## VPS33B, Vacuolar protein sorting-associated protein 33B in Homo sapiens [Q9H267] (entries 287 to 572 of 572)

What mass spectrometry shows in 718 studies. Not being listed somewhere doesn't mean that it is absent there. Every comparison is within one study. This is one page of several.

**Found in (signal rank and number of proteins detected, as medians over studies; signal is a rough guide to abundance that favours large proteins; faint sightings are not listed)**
  HPAF-II cells [#2700 of 4900 (1 study)]
  PC-3 cells [#3200 of 7200 (6 studies, 700 to 3700)]
  bronchial epithelial cells (Homo sapiens with Severe acute respiratory syndrome coronavirus 2) [#2800 of 5400 (1 study)]
  substantia nigra [#2700 of 5000 (2 studies, 2300 to 3000)]
  OECM-1 cells [#3100 of 6700 (1 study)]
  stem cell-derived islets [#2600 of 4700 (1 study)]
  MUTZ-3 cells [#2500 of 4200 (1 study)]
  HEL92.1.7 cells [#2900 of 5800 (1 study)]
  Huh7 cells (Homo sapiens with SARS coronavirus) [#3100 of 6500 (1 study)]
  colon mucosa [#2700 of 4900 (1 study)]
  vertebra [#2900 of 5700 (1 study)]
  dermal fibroblasts [#2900 of 5800 (5 studies, 1600 to 3100)]
  pancreatic neuroendocrine neoplasm [#3200 of 7000 (1 study)]
  SU.86.86 cells [#3400 of 7900 (1 study)]
  HMy2.C1R cells [#3400 of 7700 (1 study)]
  AML cells [#2900 of 5800 (4 studies, 2200 to 3200)]
  A375 cells [#3000 of 6200 (8 studies, middle half 2400 to 3300)]
  skeletal muscle myotubes [#2300 of 3600 (1 study)]
  skull bone marrow [#2500 of 4300 (1 study)]
  KG-1a cells [#3000 of 6000 (1 study)]
  parietal cortex [#2400 of 3700 (1 study)]
  low-grade serous ovarian cancer cells [#2200 of 3400 (1 study)]
  UPMM3 cells [#2200 of 3200 (1 study)]
  colon [#2600 of 4600 (2 studies, 2500 to 2700)]
  induced hepatocytes [#3000 of 5900 (1 study)]
  prostate cancer organoids [#3300 of 7100 (1 study)]
  pericytes [#3100 of 6500 (1 study)]
  Huh7 cells [#3400 of 7600 (7 studies, 1800 to 4600)]
  SK-MEL-147 cells [#3500 of 8000 (1 study)]
  osteosarcoma cells [#3300 of 7100 (1 study)]
  pancreas [#3100 of 6200 (3 studies, 2500 to 3800)]
  T24 cells [#3400 of 7700 (2 studies)]
  Kasumi-1 cells [#2800 of 5200 (2 studies, 2500 to 3100)]
  iPSC-derived cardioids [#2600 of 4600 (1 study)]
  sperm [#3200 of 6800 (2 studies, 2500 to 3900)]
  brain organoids (Homo sapiens with Oropouche virus) [#2800 of 5200 (1 study)]
  SIG-M5 cells [#3000 of 5800 (1 study)]
  mesenchymal stem cells [#3300 of 6900 (2 studies, 2300 to 4200)]
  blood outgrowth endothelial cells [#3600 of 8300 (1 study)]
  VCaP cells [#3100 of 6300 (2 studies, 2900 to 3300)]
  Ewing sarcoma cells [#3400 of 7300 (1 study)]
  HEK293T cells [#3100 of 6300 (24 studies, middle half 2600 to 3800)]
  MD55A3 cells [#3500 of 7700 (1 study)]
  iPSC-derived myoblasts [#3000 of 5700 (1 study)]
  MIA PaCa-2 cells [#3300 of 6800 (5 studies, 3200 to 4100)]
  HEK293T cells (Homo sapiens with Severe acute respiratory syndrome coronavirus 2) [#2900 of 5200 (1 study)]
  colon cancer cells [#3100 of 6100 (1 study)]
  Panc 10.05 cells [#2900 of 5500 (1 study)]
  SK-N-BE(2) cells (Homo sapiens with Human alphaherpesvirus 3) [#3000 of 5600 (1 study)]
  coronary artery smooth muscle cells [#2500 of 4000 (1 study)]
  differentiated neurons [#2200 of 3200 (1 study)]
  pancreatic stroma [#2900 of 5300 (1 study)]
  SKM-1 cells [#3100 of 6000 (1 study)]
  liver endothelial cells [#3600 of 8400 (1 study)]
  keratinocytes [#2600 of 4300 (3 studies, 2500 to 2600)]
  iPSC-derived midbrain dopaminergic neurons [#3300 of 6800 (2 studies, 2800 to 3700)]
  jejunal enterocytes [#3100 of 6200 (1 study)]
  KMS-34 cells [#2700 of 4700 (1 study)]
  middle temporal gyrus [#2300 of 3200 (1 study)]
  OKF6/TERT1 cells [#2600 of 4100 (1 study)]
  adrenal gland [#3300 of 6900 (2 studies, 3200 to 3400)]
  HEK293 cells [#3400 of 7100 (30 studies, middle half 3000 to 4000)]
  luminal progenitor cells [#3100 of 5800 (1 study)]
  olfactory bulb [#2300 of 3300 (1 study)]
  Ewing sarcoma xenograft tumors (Homo sapiens with Mus musculus) [#3000 of 5600 (1 study)]
  umbilical vein endothelial cells [#3100 of 5900 (3 studies, 780 to 3700)]
  cardiac endothelial cells [#3700 of 8400 (1 study)]
  A549-ACE2 cells (Homo sapiens with Severe acute respiratory syndrome coronavirus 2) [#3100 of 5700 (3 studies, 1700 to 3200)]
  H4 cells [#2900 of 5100 (1 study)]
  hematopoietic stem cells [#2400 of 3500 (1 study)]
  meibomian gland carcinoma cells [#2500 of 3800 (1 study)]
  cultured adipocytes [#3200 of 6000 (1 study)]
  tumor pericytes [#3100 of 5600 (1 study)]
  breast tumor [#2800 of 4700 (4 studies, 2300 to 3100)]
  EA.hy926 cells [#3600 of 7900 (2 studies, 3200 to 4100)]
  intestinal organoid monolayers (Homo sapiens with microbial community) [#3300 of 6300 (1 study)]
  skull [#2900 of 5100 (1 study)]
  AsPC-1 cells [#3400 of 6700 (1 study)]
  LX-2 cells [#3500 of 7300 (2 studies, 3300 to 3800)]
  heart [#2700 of 4400 (1 study)]
  T cells [#3000 of 5100 (3 studies, 2400 to 3100)]
  OE33 cells [#2800 of 4600 (2 studies, 2000 to 3600)]
  Hs 578T cells [#3100 of 5600 (2 studies, 2500 to 3800)]
  aortic endothelial cells [#3800 of 8600 (1 study)]
  lung endothelial cells [#3800 of 8500 (1 study)]
  pluripotent stem cell-derived neurons [#2600 of 4100 (1 study)]
  A549-ACE2 cells [#3100 of 5700 (3 studies, 1700 to 3200)]
  kidney endothelial cells [#3800 of 8500 (1 study)]
  Huh7 cells (Homo sapiens with MERS coronavirus) [#3500 of 6900 (1 study)]
  HMC3 cells [#3800 of 8200 (1 study)]
  peripheral blood leukemia cells [#3100 of 5600 (3 studies, 2800 to 3100)]
  HPNE cells [#2900 of 4900 (1 study)]
  RS4;11 cells [#3200 of 5800 (1 study)]
  HEK293A cells [#2800 of 4400 (1 study)]
  SW620 cells [#3400 of 6800 (3 studies, 3400 to 4100)]
  Merkel cell carcinoma xenograft tumor (Homo sapiens with Mus musculus) [#4300 of 11000 (1 study)]
  monocytes [#2600 of 3900 (1 study)]
  K029A cells [#3400 of 6600 (1 study)]
  liver spheroids [#3200 of 5900 (1 study)]
  pancreatic tumor [#3700 of 7600 (1 study)]
  HCT-15 cells [#3100 of 5400 (1 study)]
  MM6 cells [#3200 of 5900 (1 study)]
  H460 cells [#3400 of 6500 (1 study)]
  MOLT-4 cells [#3100 of 5600 (2 studies, 2900 to 3400)]
  soleus muscle [#3200 of 5800 (1 study)]
  HFF-1 cells [#3600 of 7200 (2 studies, 3000 to 4200)]
  breast [#3200 of 5900 (1 study)]
  T-REx-293 cells [#3600 of 7100 (2 studies, 3000 to 4100)]
  LNCaP cells [#3400 of 6400 (4 studies, 2300 to 4200)]
  CD4+CCR6+ T cells [#3000 of 5000 (1 study)]
  BJ-5ta cells [#3400 of 6400 (1 study)]
  iPSC-derived cardiomyocytes [#4000 of 8800 (2 studies, 3800 to 4100)]
  left ventricle [#3500 of 6700 (2 studies, 3300 to 3700)]
  SNU-C5 cells (Homo sapiens with Escherichia coli) [#4100 of 9100 (1 study)]
  brain endothelial cells [#4000 of 8500 (1 study)]
  A549-ACE2 cells (Homo sapiens with Severe acute respiratory syndrome-related coronavirus) [#3200 of 5700 (1 study)]
  AGS cells [#3100 of 5300 (3 studies, 2800 to 3400)]
  D283 Med cells [#4200 of 9600 (1 study)]
  SUM159PT cells [#3200 of 5600 (5 studies, 1800 to 4000)]
  pericytes (Homo sapiens with Human immunodeficiency virus 1 with Severe acute respiratory syndrome coronavirus 2) [#3500 of 6500 (1 study)]
  mammary epithelial and breast cancer cell lines [#2800 of 4300 (1 study)]
  BE(2)-C cells [#3700 of 7400 (1 study)]
  SK-MEL-2 cells [#3500 of 6600 (1 study)]
  pericytes (Homo sapiens with Severe acute respiratory syndrome coronavirus 2) [#3500 of 6500 (1 study)]
  NT2-D1 cells [#3000 of 4800 (1 study)]
  WaGa cells (Homo sapiens with Merkel cell polyomavirus) [#2800 of 4200 (1 study)]
  intestinal epithelial cell monolayers [#3200 of 5500 (1 study)]
  coronary artery endothelial cells [#3000 of 4800 (2 studies, 2800 to 3200)]
  HFF-1 cells (Homo sapiens with Human betaherpesvirus 5) [#3100 of 5100 (1 study)]
  jejunal mucosa [#3500 of 6400 (1 study)]
  bone marrow plasma cells [#3400 of 5900 (1 study)]
  frontal cortex [#3300 of 5500 (2 studies, 2700 to 3900)]
  brainstem [#2800 of 4000 (1 study)]
  SNU-C5 cells [#3900 of 8000 (1 study)]
  peripheral blood AML blasts [#3300 of 5500 (1 study)]
  Caco-2 cells (Homo sapiens with Severe acute respiratory syndrome coronavirus 2) [#3500 of 6300 (2 studies, 2800 to 4300)]
  articular chondrocytes [#3800 of 7200 (1 study)]
  AML blasts [#3400 of 5800 (2 studies, 2900 to 3800)]
  prostate cancer cells [#4400 of 9600 (1 study)]
  ovarian carcinoma [#3000 of 4400 (1 study)]
  H441 cells [#3900 of 7700 (2 studies, 3500 to 4400)]
  PLB-985 cells [#3400 of 5900 (1 study)]
  HEL cells [#3300 of 5500 (1 study)]
  choroid plexus organoids [#3600 of 6300 (1 study)]
  liver metastasis [#3800 of 7000 (1 study)]
  Flp-In T-REx 293 cells [#4100 of 8300 (1 study)]
  dental pulp stem cells [#3000 of 4400 (1 study)]
  OVCAR-8 cells [#3500 of 6000 (1 study)]
  U251 cells [#3700 of 6600 (2 studies, 3500 to 3900)]
  A2780 cells [#4000 of 7600 (2 studies, 3700 to 4200)]
  A549 cells (Homo sapiens with Human adenovirus C serotype 5) [#3400 of 5600 (1 study)]
  SW480 cells [#3900 of 7400 (6 studies, 1400 to 4900)]
  memory T cells [#3400 of 5500 (1 study)]
  A431 cells [#4100 of 8000 (2 studies, 3800 to 4400)]
  LPS141 cells [#3700 of 6600 (1 study)]
  bladder cancer cell lines [#3200 of 4900 (1 study)]
  AMO-1 cells [#3400 of 5300 (1 study)]
  jejunal enteroids [#3800 of 6700 (1 study)]
  A549 cells (Homo sapiens with Influenza B virus) [#3400 of 5300 (1 study)]
  naive T cells [#3400 of 5400 (1 study)]
  NCI-H1975 cells [#4200 of 7900 (1 study)]
  OV81.2 cells [#4000 of 7200 (1 study)]
  293T cells [#4100 of 7600 (1 study)]
  NCI-H292 cells [#3600 of 6000 (1 study)]
  HEK293 Flp-In cells [#4300 of 8400 (1 study)]
  endothelial colony forming cells [#4300 of 8300 (1 study)]
  293T cells (Homo sapiens with Severe acute respiratory syndrome coronavirus 2) [#4100 of 7600 (1 study)]
  HLE-B3 cells [#3200 of 4600 (1 study)]
  QBI-293 cells [#4000 of 7000 (1 study)]
  metastatic pancreatic ductal adenocarcinoma tumor [#4000 of 7000 (1 study)]
  BLM cells [#4200 of 7700 (1 study)]
  CD4+ CAR-T cells [#3400 of 5100 (1 study)]
  NCI-H660 cells [#4700 of 9500 (1 study)]
  LGG275 astrocytoma cells [#3600 of 5300 (1 study)]
  granulosa cells [#3800 of 5700 (1 study)]
  right atrium [#3600 of 5200 (1 study)]
  MAST109 cells [#4700 of 8700 (1 study)]
  Calu-3 cells [#4300 of 7400 (2 studies, 4100 to 4500)]
  head and neck squamous cell carcinoma tumor [#4800 of 9200 (1 study)]
  KM12 cells [#4100 of 6700 (1 study)]
  DU145 cells [#3900 of 6000 (1 study)]
  gastric cancer cell lines [#4400 of 7500 (1 study)]
  colorectal tumor [#5100 of 10000 (1 study)]
  Caco-2 cells [#4200 of 6800 (3 studies, 3100 to 4700)]
  enteroids [#4000 of 6300 (1 study)]
  Flp-In 293 cells [#4500 of 7700 (1 study)]
  fibroblasts (Homo sapiens with Human betaherpesvirus 5) [#4300 of 6900 (1 study)]
  Mast97 cells [#4800 of 8700 (1 study)]
  SKOV3-IP1 cells [#4100 of 6300 (1 study)]
  PANC-1 cells [#4400 of 7200 (4 studies, 2800 to 4700)]
  LS174T cells [#4000 of 6000 (1 study)]
  Huh7 cells (Homo sapiens with Severe acute respiratory syndrome coronavirus 2) [#4600 of 7600 (1 study)]
  A375R cells [#3900 of 5600 (1 study)]
  RCC4 cells [#4200 of 6300 (1 study)]
  liver sinusoidal endothelial cells [#4400 of 6800 (1 study)]
  SNU-423 cells [#4400 of 6600 (1 study)]
  skin fibroblasts [#4700 of 7300 (2 studies, 3900 to 5500)]
  H1299 cells [#4800 of 7500 (2 studies, 4600 to 5000)]
  SEM cells [#5000 of 8100 (1 study)]
  Hep3B2.1-7 cells [#4500 of 6600 (1 study)]
  Ishikawa cells [#4700 of 6800 (1 study)]
  MelJuSo cells [#4600 of 6700 (1 study)]
  KCNR cells [#5300 of 8700 (1 study)]
  thoracic aorta [#4700 of 6800 (1 study)]
  OV231 cells [#5000 of 7200 (1 study)]

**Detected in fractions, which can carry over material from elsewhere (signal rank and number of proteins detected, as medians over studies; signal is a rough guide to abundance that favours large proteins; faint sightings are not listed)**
  cerebral cortex, insoluble fraction [#320 of 1200 (1 study)]
  fetal cortex cerebroids, insoluble extracellular matrix fraction [#540 of 2500 (1 study)]
  HEK293F cells, sucrose cushion pellet [#560 of 2000 (1 study)]
  HEK293 cells, polysome fractions 9-10 [#700 of 2900 (1 study)]
  brain white matter, myelin [#960 of 4600 (1 study)]
  angular gyrus, sarkosyl-insoluble fraction [#1500 of 7500 (1 study)]
  IMR-90 cells, insoluble fraction [#1700 of 7300 (1 study)]
  cerebral cortex, synaptoneurosomes [#1600 of 5400 (1 study)]
  HEK293T cells, microsomes [#1800 of 6400 (1 study)]

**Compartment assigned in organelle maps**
  nucleus (UniProt gives late endosome membrane and lysosome) [U2OS cells, THP-1 cells]
  cytosol [HEK293 cells]

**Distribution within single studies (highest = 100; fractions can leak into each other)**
  MCF7 cells 100, LCC2 cells 68, SK-BR-3 cells 58, HCC70 cells 55, down to BT-549 cells 44
  MCF7 cells 100, T47D cells 82, SUM149PT cells 67, BT-20 cells 64, down to HCC1143 cells 50
  ML-2 cells 100, OCI-AML5 cells 79, ME-1 cells 76, OCI-AML2 cells 73, down to PLB-985 cells 42
  COR-L24 cells 100, TT cells 44, KYSE-270 cells 41, SU.86.86 cells 34
  HuH-6 cells 100, Huh7 cells 99, PLC/PRF/5 cells 98, HepG2 cells 89, down to HLE cells 41
  MCF7 cells 100, NCI-H2030 cells 84, SK-MEL-2 cells 73, Jurkat cells 64, down to BLM cells 34
  HPAC cells 100, PANC-1 cells 31, Panc 10.05 cells 26, AsPC-1 cells 24, down to SW1990 cells 9
  Huh-6 cells 100, Huh7 cells 99, PLC/PRF/5 cells 98, HepG2 cells 89, down to PH5CH-LTm cells 21
  fractions of HEK293T cells: whole 100, microsomes 59, REEP5-positive ER membrane vesicles 50

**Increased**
  22Rv1 prostate cancer cells vs benign RWPE-1 cells, both in MEM — human 22Rv1 prostate cancer cells vs human RWPE-1 benign prostate epithelial cells — 1.5× (n=3)
  PRDX6 knockdown vs control siRNA — human A549 lung carcinoma cells — 3× (n=3)
  4 Gy ionizing radiation vs unirradiated, both control siRNA — human A549 lung carcinoma cells — 3.2× (n=3)
  EBV infection (7 days) vs uninfected — primary B cells isolated from human peripheral blood and cultured — 1.3× (n=3)
  EBV infection (14 days) vs uninfected — primary B cells isolated from human peripheral blood and cultured — 1.4× (n=3)
  EBV infection (28 days) vs uninfected — primary B cells isolated from human peripheral blood and cultured — 1.5× (n=3)
  paraquat (100 µM, 24 h) vs untreated — primary human brain microvascular endothelial cells — 2.2× (n=3)
  SARS-CoV-2 infection (24 h) vs mock — human Calu-3 cells — 1.4× (n=3)
  cortical organoids (IDMA medium) vs undifferentiated iPSCs — 10-week cortical organoids differentiated from human induced pluripotent stem cells vs human induced pluripotent stem cells (UCLiOO017-A-1 line) — 2.1× (n=3)
  cortical organoids (BrainPhys medium) vs undifferentiated iPSCs — 10-week cortical organoids differentiated from human induced pluripotent stem cells vs human induced pluripotent stem cells (UCLiOO017-A-1 line) — 1.5× (n=3)
  CSC-enriched spheroids in serum-free 3D culture vs adherent parental cells in serum-containing medium — human HCT116 colorectal cancer cells — 3× (n=3)
  ionizing radiation-induced senescence vs proliferating cells — human hTERT RPE-1 retinal pigment epithelial cells — 1.7× (n=4)
  induced hepatocytes vs iPSCs, both control — induced hepatocytes differentiated from human iPSCs in culture vs human induced pluripotent stem cells — 2× (n=5)
  day 4 vs day 0 of neuronal differentiation — H9 human embryonic stem cells differentiating into induced neurons by NGN2 induction — 1.4× (n=2)
  day 6 vs day 0 of neuronal differentiation — H9 human embryonic stem cells differentiating into induced neurons by NGN2 induction — 1.4× (n=2)
  day 8 vs day 0 of neuronal differentiation — H9 human embryonic stem cells differentiating into induced neurons by NGN2 induction — 1.5× (n=2)
  day 10 vs day 0 of neuronal differentiation — H9 human embryonic stem cells differentiating into induced neurons by NGN2 induction — 1.4× (n=2)
  day 12 vs day 0 of neuronal differentiation — H9 human embryonic stem cells differentiating into induced neurons by NGN2 induction — 1.4× (n=2)
  day 7 of neuronal induction vs undifferentiated iPSCs — human iPSC-derived cells carrying doxycycline-inducible NGN2, cultured feeder-free — 2× (n=3)
  day 14 of neuronal induction vs undifferentiated iPSCs — human iPSC-derived cells carrying doxycycline-inducible NGN2, cultured feeder-free — 2.1× (n=3)
  IFNγ plus LPS vs IL-4 (48 h) — macrophages differentiated from human induced pluripotent stem cells — 1.6× (n=3)
  day 21 of neuronal differentiation vs undifferentiated iPSCs — human KOLF2.1J iPSCs differentiated into neurons in culture — 1.6× (n=5)
  day 5 vs day 0 of doxycycline-induced NGN3 differentiation — human NGN3-inducible iPSC-derived neurons (NGN3m line) differentiated in culture — 1.6× (n=3)
  ATP6V1E1 knockdown vs non-targeting control — lysosomes isolated by Lyso-IP from human K562 CRISPRi cells (total lysosomal extract) — 1.4× (n=3)
  day 15 of differentiation vs day 0, wild type — human LUHMES cells differentiated towards neurons in culture — 2.4× (n=3)
  ZNF217 knockout vs wild type — human RC-K8 lymphoma cell clones — 1.3× (n=4)
  retinoic acid (7 days) vs vehicle — human SH-SY5Y neuroblastoma cells — 1.6× (n=3)
  differentiated vs undifferentiated, wild type — human SH-SY5Y neuroblastoma cells — 1.5× (n=3)
  retinoic acid then retinoic acid plus TPA in 3% FBS for 6 days vs undifferentiated — human SH-SY5Y neuroblastoma cells — 1.6× (n=3)
  differentiation for 10 days vs undifferentiated, wild type — human SH-SY5Y neuroblastoma cells — 1.7× (n=3)
  2% DMSO vs N2B27 medium without DMSO — human naive pluripotent stem cells differentiated in 2D culture toward trophectoderm — 1.5×

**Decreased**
  thalidomide-degrader-resistant vs parental — human A1847 ovarian cancer cells — 1.5× (n=4)
  gemcitabine (20 nM, 24 h) vs untreated — human A375 melanoma cells — 1.6× (n=3)
  CR-1-31-B (10 nM, 36 h) vs DMSO — human A375 melanoma cells — 1.6× (n=4)
  40 µM berberine vs DMSO control — human HCT116 colon cancer cells — quantified only in control (n=3, technical repeats)
  day 13 of differentiation vs day 0 iPSCs — human Ff-I01 iPSCs differentiated into hepatocyte-like cells in 2D culture — 1.3× (n=3)
  day 17 of differentiation vs day 0 iPSCs — human Ff-I01 iPSCs differentiated into hepatocyte-like cells in 2D culture — 1.9× (n=2)
  lymphocyte-rich hepatocellular carcinoma vs adjacent normal tissue — formalin-fixed paraffin-embedded liver tissue from patients with hepatocellular carcinoma — 2.6× (n=13)

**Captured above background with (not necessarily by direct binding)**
  CD9-TurboID vs cytosolic TurboID, 240 min biotin — streptavidin pull-downs of biotinylated proteins from CD9-knockout human A549 lung epithelial cells — 3.1× (n=3)
  PARP10 pull-down vs control pull-down — His-PARP10 pull-downs from human HCT116 cell lysate — 2.1× (n=4)
  GFP-METTL9 pull-down vs GFP alone — GFP-Trap pull-downs from human HEK-293 T-REx Flp-In cells — quantified only in GFP-METTL9 (n=3)
  APEX2-ULK1 vs APEX2 alone, both with non-targeting siRNA — APEX2 proximity-labelling streptavidin pull-downs from human HEK293 Flp-In T-REx cells — 4.1× (n=3)
  APEX2-ULK1 vs APEX2 alone, both with FIP200 siRNA — APEX2 proximity-labelling streptavidin pull-downs from human HEK293 Flp-In T-REx cells — 2.8× (n=3)
  anti-CCT3 IP vs mock IgG IP, cytoplasmic fraction — pull-downs from the cytoplasmic fraction of DSP-crosslinked human HEK293-F cells — quantified only in cytoplasm CCT3 (n=4)
  anti-CCT3 IP vs mock IgG IP, nuclear fraction — pull-downs from the nuclear fraction of DSP-crosslinked human HEK293-F cells — quantified only in nucleus CCT3 (n=4)
  TwinStrep-AMPK alpha1 pull-down vs vector control pull-down — Strep affinity pull-downs from human HEK293T cells — 5.3× (n=3)
  APEX2-ULK1 wild type vs APEX2 alone, both tethered to mitochondria — APEX2 proximity-labelling streptavidin pull-downs from human U2OS Flp-In T-REx cells expressing mitochondria-anchored FRB-FIS1 — 3.8× (n=3)

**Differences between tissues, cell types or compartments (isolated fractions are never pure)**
  nucleus vs cytosol, resting cells — Homo sapiens CD4+ T cells — 3.9× lower (n=3)
  membrane/organelle fraction vs cytosol, resting cells — Homo sapiens CD4+ T cells — 2.6× lower (n=3)
  fibroblasts vs iPSCs — Homo sapiens — 1.4× higher (n=3)
  foreskin fibroblasts vs H9 embryonic stem cells — Homo sapiens — 1.3× higher (n=3)
  HCT116 vs HCT15 cells, both with BSA vehicle — Homo sapiens — 1.6× higher (n=6)
  microsomes vs cell lysate — human HEK293T cells expressing cleavable epitope-tagged REEP5 — 1.7× lower (n=3)
  microsomes vs cell lysate — human HEK293T cells expressing cleavable epitope-tagged SEC61b — 1.6× lower (n=3)
  HepG2 cells vs PH5CH hepatocytes — Homo sapiens — 2× higher (n=3)
  neurites vs somata, wild-type ZNF804A — Homo sapiens iPSC-derived cortical neurons — 1.5× higher (n=5)
  hSYN1::dTomato+ neurons vs SOX2::EGFP+ progenitors at day 60 — Homo sapiens — 1.3× higher (n=3)
  hSYN1::dTomato+ neurons vs SOX2::EGFP+ progenitors at day 90 — Homo sapiens — 1.3× higher (n=3)
  hSYN1::dTomato+ neurons vs SOX2::EGFP+ progenitors at day 120 — Homo sapiens — 1.3× higher (n=3)

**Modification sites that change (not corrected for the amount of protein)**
  S613 phosphorylation (Q9H267): DYRK1A(WT)-SFB overexpression vs parental — human RPE-1 retinal pigment epithelial cells — 1.3× higher (n=4)
  S613 phosphorylation (Q9H267): kinase-dead DYRK1A(K188R)-SFB vs wild-type DYRK1A-SFB overexpression — human RPE-1 retinal pigment epithelial cells — 1.7× lower (n=4)